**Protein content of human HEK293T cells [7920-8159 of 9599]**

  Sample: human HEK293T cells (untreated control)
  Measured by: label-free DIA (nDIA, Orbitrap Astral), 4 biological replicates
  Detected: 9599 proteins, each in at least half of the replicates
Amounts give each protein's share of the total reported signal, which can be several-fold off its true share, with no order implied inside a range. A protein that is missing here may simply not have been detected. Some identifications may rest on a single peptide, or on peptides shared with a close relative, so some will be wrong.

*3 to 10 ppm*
  ABCA12, Glucosylceramide transporter ABCA12
  ABHD17B, Alpha/beta hydrolase domain-containing protein 17B
  ADAP1, Arf-GAP with dual PH domain-containing protein 1
  ADAT1, tRNA-specific adenosine deaminase 1
  ADCYAP1R1, Pituitary adenylate cyclase-activating polypeptide type I receptor
  ALKBH1, Nucleic acid dioxygenase ALKBH1
  ALX4, Homeobox protein aristaless-like 4
  ANKRD44, Serine/threonine-protein phosphatase 6 regulatory ankyrin repeat subunit B
  AP5M1, AP-5 complex subunit mu-1
  APBA2, Amyloid-beta A4 precursor protein-binding family A member 2
  APOBEC3B, DNA dC->dU-editing enzyme APOBEC-3B
  ARID4A, AT-rich interactive domain-containing protein 4A
  ARL5A, ADP-ribosylation factor-like protein 5A
  ARMC7, Armadillo repeat-containing protein 7
  ARVCF, Splicing regulator ARVCF
  ATP8A1, Phospholipid-transporting ATPase IA
  ATXN7L2, Ataxin-7-like protein 2
  B4GALNT1, Beta-1,4 N-acetylgalactosaminyltransferase 1
  BACH1, Transcription regulator protein BACH1
  BBS1, BBSome complex member BBS1
  BNIP2, BCL2/adenovirus E1B 19 kDa protein-interacting protein 2
  BRSK2, Serine/threonine-protein kinase BRSK2
  BSCL2, Seipin
  BTBD9, BTB/POZ domain-containing protein 9
  C16orf87, UPF0547 protein C16orf87
  C2CD3, C2 domain-containing protein 3
  CBFA2T3, Protein CBFA2T3
  CCDC106, Coiled-coil domain-containing protein 106
  CEP104, Centrosomal protein of 104 kDa
  CEP112, Centrosomal protein of 112 kDa
  CEP20, Centrosomal protein 20
  CEP83, Centrosomal protein of 83 kDa
  COCH, Cochlin
  COLEC12, Collectin-12
  COQ4, Ubiquinone biosynthesis protein COQ4 homolog, mitochondrial
  CUEDC1, CUE domain-containing protein 1
  DBF4, Protein DBF4 homolog A
  DCLRE1A, DNA cross-link repair 1A protein
  DEPTOR, DEP domain-containing mTOR-interacting protein
  DESI2, Deubiquitinase DESI2
  DHRS3, Short-chain dehydrogenase/reductase 3
  DHX32, Putative pre-mRNA-splicing factor ATP-dependent RNA helicase DHX32
  DNAJC6, Auxilin
  DNAL1, Dynein axonemal light chain 1
  DPF3, Zinc finger protein DPF3
  DTNB, Dystrobrevin beta
  DTX2, Probable E3 ubiquitin-protein ligase DTX2
  DUSP14, Dual specificity protein phosphatase 14
  EEF1AKMT1, EEF1A lysine methyltransferase 1
  EFCAB7, EF-hand calcium-binding domain-containing protein 7
  EFNA1, Ephrin-A1
  EMILIN3, EMILIN-3
  ENTPD5, Nucleoside diphosphate phosphatase ENTPD5
  EP400P1, Putative EP400-like protein
  ERICH5, Glutamate-rich protein 5
  EURL, Protein EURL homolog
  EVI5L, EVI5-like protein
  FAM222B, Protein FAM222B
  FAM53C, Protein FAM53C
  FAM76A, Protein FAM76A
  FAM83G, Protein FAM83G
  FGD6, FYVE, RhoGEF and PH domain-containing protein 6
  FLT1, Vascular endothelial growth factor receptor 1
  FOXP2, Forkhead box protein P2
  GALNT6, Polypeptide N-acetylgalactosaminyltransferase 6
  GCSH, Glycine cleavage system H protein, mitochondrial
  GNB5, Guanine nucleotide-binding protein subunit beta-5
  GNG4, Guanine nucleotide-binding protein G(I)/G(S)/G(O) subunit gamma-4
  GPBP1L1, Vasculin-like protein 1
  GPR108, Protein GPR108
  GPRC5C, G-protein coupled receptor family C group 5 member C
  GRAMD4, GRAM domain-containing protein 4
  HEY2, Hairy/enhancer-of-split related with YRPW motif protein 2
  HID1, Protein HID1
  HOXA9, Homeobox protein Hox-A9
  HOXB6, Homeobox protein Hox-B6
  HROB, Homologous recombination OB-fold protein
  ICA1, Islet cell autoantigen 1
  ING4, Inhibitor of growth protein 4
  IRS1, Insulin receptor substrate 1
  IRS2, Insulin receptor substrate 2
  JCAD, Junctional cadherin 5-associated protein
  KAT2B, Histone acetyltransferase KAT2B
  KATNBL1, KATNB1-like protein 1
  KATNIP, Katanin-interacting protein
  KDM4D, Lysine-specific demethylase 4D
  KIAA0586, Protein TALPID3
  KIAA1586, E3 SUMO-protein ligase KIAA1586
  KLHDC10, Kelch domain-containing protein 10
  KLHL8, Kelch-like protein 8
  KXD1, KxDL motif-containing protein 1
  LAMA1, Laminin subunit alpha-1
  LAMA4, Laminin subunit alpha-4
  LAMC3, Laminin subunit gamma-3
  LAYN, Layilin
  LDAF1, Lipid droplet assembly factor 1
  LIN37, Protein lin-37 homolog
  LMTK2, Serine/threonine-protein kinase LMTK2
  LRP5, Low-density lipoprotein receptor-related protein 5
  LYST, Lysosomal-trafficking regulator
  MAF1, Repressor of RNA polymerase III transcription MAF1 homolog
  MAP3K21, Mitogen-activated protein kinase kinase kinase 21
  MAP9, Microtubule-associated protein 9
  MARK4, MAP/microtubule affinity-regulating kinase 4
  MAST3, Microtubule-associated serine/threonine-protein kinase 3
  MBLAC1, Metallo-beta-lactamase domain-containing protein 1
  MDK, Midkine
  METTL15P1, Putative methyltransferase-like protein 15P1
  METTL2A, tRNA N(3)-cytidine methyltransferase METTL2A
  MFSD8, Major facilitator superfamily domain-containing protein 8
  MICOS10, MICOS complex subunit MIC10
  MID1IP1, Mid1-interacting protein 1
  MOCOS, Molybdenum cofactor sulfurase
  MRM1, rRNA methyltransferase 1, mitochondrial
  MSANTD7, Myb/SANT-like DNA-binding domain-containing protein 7
  MSX2, Homeobox protein MSX-2
  MTRF1L, Peptide chain release factor 1-like, mitochondrial
  MTSS2, Protein MTSS 2
  MVB12B, Multivesicular body subunit 12B
  MYH1, Myosin-1
  MYO18B, Unconventional myosin-XVIIIb
  NBDY, Negative regulator of P-body association
  NCBP2AS2, Protein NCBP2AS2
  NCOA1, Nuclear receptor coactivator 1
  NCOA4, Nuclear receptor coactivator 4
  NDEL1, Nuclear distribution protein nudE-like 1
  NEURL4, Neuralized-like protein 4
  NHSL2, NHS-like protein 2
  NIN, Ninein
  NUDT13, NAD(P)H pyrophosphatase NUDT13, mitochondrial
  OGFRL1, Opioid growth factor receptor-like protein 1
  OTUD3, OTU domain-containing protein 3
  PAFAH2, Platelet-activating factor acetylhydrolase 2, cytoplasmic
  PAX7, Paired box protein Pax-7
  PBX3, Pre-B-cell leukemia transcription factor 3
  PDLIM3, PDZ and LIM domain protein 3
  PDZRN3, E3 ubiquitin-protein ligase PDZRN3
  PGGHG, Protein-glucosylgalactosylhydroxylysine glucosidase
  PHLDA3, Pleckstrin homology-like domain family A member 3
  PHLDB3, Pleckstrin homology-like domain family B member 3
  PIAS3, E3 SUMO-protein ligase PIAS3
  PIMREG, Protein PIMREG
  PJA1, E3 ubiquitin-protein ligase Praja-1
  PJA2, E3 ubiquitin-protein ligase Praja-2
  PKNOX1, Homeobox protein PKNOX1
  PLCL1, Inactive phospholipase C-like protein 1
  PLEKHG2, Pleckstrin homology domain-containing family G member 2
  PLEKHM1, Pleckstrin homology domain-containing family M member 1
  PODXL2, Podocalyxin-like protein 2
  POLR1H, DNA-directed RNA polymerase I subunit RPA12
  POMT2, Protein O-mannosyl-transferase 2
  PPM1D, Protein phosphatase 1D
  PPP1R16A, Protein phosphatase 1 regulatory subunit 16A
  PRR3, Proline-rich protein 3
  PRR5, Proline-rich protein 5
  PTPRJ, Receptor-type tyrosine-protein phosphatase eta
  PTPRZ1, Receptor-type tyrosine-protein phosphatase zeta
  R3HDM2, R3H domain-containing protein 2
  RAB3B, Ras-related protein Rab-3B
  RASSF1, Ras association domain-containing protein 1
  RC3H2, Roquin-2
  RCAN3, Calcipressin-3
  RELB, Transcription factor RelB
  RIMS4, Regulating synaptic membrane exocytosis protein 4
  RMDN2, Regulator of microtubule dynamics protein 2
  SALL1, Sal-like protein 1
  SALL3, Sal-like protein 3
  SCMH1, Polycomb protein SCMH1
  SEMA4B, Semaphorin-4B
  SENP6, Sentrin-specific protease 6
  SEZ6L2, Seizure 6-like protein 2
  SFMBT1, Scm-like with four MBT domains protein 1
  SGO1, Shugoshin 1
  SH3BP2, SH3 domain-binding protein 2
  SHANK3, SH3 and multiple ankyrin repeat domains protein 3
  SIMC1, SUMO-interacting motif-containing protein 1
  SIX4, Homeobox protein SIX4
  SLC19A2, Thiamine transporter 1
  SLC25A33, Solute carrier family 25 member 33
  SLC29A2, Equilibrative nucleoside transporter 2
  SLC2A8, Solute carrier family 2, facilitated glucose transporter member 8
  SLC35D1, Nucleotide sugar transporter SLC35D1
  SLC38A3, Sodium-coupled neutral amino acid transporter 3
  SLC7A11, Cystine/glutamate transporter
  SMOC1, SPARC-related modular calcium-binding protein 1
  SPATA2L, Spermatogenesis-associated protein 2-like protein
  SREBF2, Sterol regulatory element-binding protein 2
  SRRD, SRR1-like protein
  SSX2IP, Afadin- and alpha-actinin-binding protein
  ST7L, Suppressor of tumorigenicity 7 protein-like
  STIL, SCL-interrupting locus protein
  SULT1A3/SULT1A4, Sulfotransferase 1A3
  TBX1, T-box transcription factor TBX1
  TCEAL8, Transcription elongation factor A protein-like 8
  TEAD4, Transcriptional enhancer factor TEF-3
  TECPR1, Tectonin beta-propeller repeat-containing protein 1
  TEPSIN, AP-4 complex accessory subunit Tepsin
  TET2, Methylcytosine dioxygenase TET2
  TGIF2, Homeobox protein TGIF2
  THEMIS2, Protein THEMIS2
  TIAM1, Rho guanine nucleotide exchange factor TIAM1
  TIGD2, Tigger transposable element-derived protein 2
  TMCC3, Transmembrane and coiled-coil domain protein 3
  TMEM168, Transmembrane protein 168
  TMEM222, Transmembrane protein 222
  TMEM67, Meckelin
  TMEM69, Transmembrane protein 69
  TMOD2, Tropomodulin-2
  TRPS1, Zinc finger transcription factor Trps1
  TSPAN6, Tetraspanin-6
  TSPAN7, Tetraspanin-7
  TSPYL2, Testis-specific Y-encoded-like protein 2
  TTC14, Tetratricopeptide repeat protein 14
  TTC3, E3 ubiquitin-protein ligase TTC3
  TTC7A, Tetratricopeptide repeat protein 7A
  TVP23B, Golgi apparatus membrane protein TVP23 homolog B
  UBXN2B, UBX domain-containing protein 2B
  UBXN8, UBX domain-containing protein 8
  UNC119, Protein unc-119 homolog A
  UQCC5, Ubiquinol-cytochrome c reductase complex assembly factor 5
  USP30, Ubiquitin carboxyl-terminal hydrolase 30
  WDR83, WD repeat domain-containing protein 83
  WIPF3, WAS/WASL-interacting protein family member 3
  WWC1, Protein KIBRA
  ZAP70, Tyrosine-protein kinase ZAP-70
  ZBED4, Zinc finger BED domain-containing protein 4
  ZBTB18, Zinc finger and BTB domain-containing protein 18
  ZBTB24, Zinc finger and BTB domain-containing protein 24
  ZDHHC7, Palmitoyltransferase ZDHHC7
  ZKSCAN1, Zinc finger protein with KRAB and SCAN domains 1
  ZNF185, Zinc finger protein 185
  ZNF282, Zinc finger protein 282
  ZNF443, Zinc finger protein 443
  ZNF518B, Zinc finger protein 518B
  ZNF521, Zinc finger protein 521
  ZNF524, Zinc finger protein 524
  ZNF620, Zinc finger protein 620
  ZNF646, Zinc finger protein 646
  ZNF696, Zinc finger protein 696
  ZSCAN21, Zinc finger and SCAN domain-containing protein 21